== CELE_T12A2.1 (Uncharacterized protein), Caenorhabditis elegans ==

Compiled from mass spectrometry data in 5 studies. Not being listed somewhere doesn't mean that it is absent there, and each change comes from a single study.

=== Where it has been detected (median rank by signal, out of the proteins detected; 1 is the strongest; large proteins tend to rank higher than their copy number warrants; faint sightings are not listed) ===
  young adult [#2600 of 5200 (2 studies, 2000 to 3200)]
  dauer larva [#2000 of 3100 (1 study)]

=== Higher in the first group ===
  added Sip1 vs no added chaperone, in insoluble fraction of lysate from non-synchronized hsp-17 deletion Caenorhabditis elegans heated at 37 °C: 2.6x (n=4)

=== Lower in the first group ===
  added Hsp16.2 vs no added chaperone, in insoluble fraction of lysate from non-synchronized hsp-17 deletion Caenorhabditis elegans heated at 37 °C: 2.3x (n=4)
  tif-1A RNAi vs control RNAi at adult day 12, in whole adult Caenorhabditis elegans worms fed E. coli HT115: 1.7x (n=5)